Aedes aegypti AaeL_AAEL000068 – 40S ribosomal protein S25 [Q0C781]

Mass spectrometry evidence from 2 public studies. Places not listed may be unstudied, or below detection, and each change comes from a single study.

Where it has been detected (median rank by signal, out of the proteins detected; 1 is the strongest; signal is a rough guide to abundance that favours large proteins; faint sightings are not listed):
- larva	no. 63 of 860 (1 study)
- Aag-2 cells	no. 81 of 1400 (1 study)
- Aag-2 cells (Aedes aegypti with Chikungunya virus)	no. 78 of 1300 (1 study)
- adult female	no. 59 of 450 (1 study)